== gamma-Oxalocrotonic acid ==

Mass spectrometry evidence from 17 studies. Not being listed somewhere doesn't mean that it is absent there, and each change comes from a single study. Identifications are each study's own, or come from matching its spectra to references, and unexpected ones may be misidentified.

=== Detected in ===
- blood plasma (Homo sapiens); 5 studies
- liver (Mus musculus); 2 studies
- red blood cells (Homo sapiens); 1 study
- blood serum (Homo sapiens); 1 study
- BT-549 cells (Homo sapiens); 1 study
- blood (Homo sapiens); 1 study
- feces (Mus musculus); 1 study
- duodenum (Mus musculus); 1 study
- brain (Mus musculus); 1 study
- colon (Mus musculus); 1 study
- lung (Mus musculus); 1 study
- skeletal muscle (tibialis anterior) (Mus musculus); 1 study
- skeletal muscle (upper arm) (Mus musculus); 1 study
- CAR-T cells (Mus musculus); 1 study
- bone marrow-derived macrophages (Mus musculus); 1 study
- spleen (Mus musculus); 1 study
- blood serum (Mus musculus); 1 study
- blood plasma (Mus musculus); 1 study
- feces (microbial community with Mus musculus); 1 study

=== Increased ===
- killed Pseudomonas aeruginosa (4 h) vs untreated, in bone marrow-derived macrophages from mice: 2-fold (n=4)

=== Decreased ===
- live E. coli (18 h) vs untreated, wild type, in bone marrow-derived macrophages differentiated in culture from mice: 1.6-fold (n=3)
- 10 Gy irradiation vs not irradiated, both after iron dextran infusion, in stool of mice: 2.1-fold (n=5)
- Berkeley sickle cell model vs wild type, in liver of aged mice vs liver of aged C57BL/6 mice: 2.9-fold (n=8)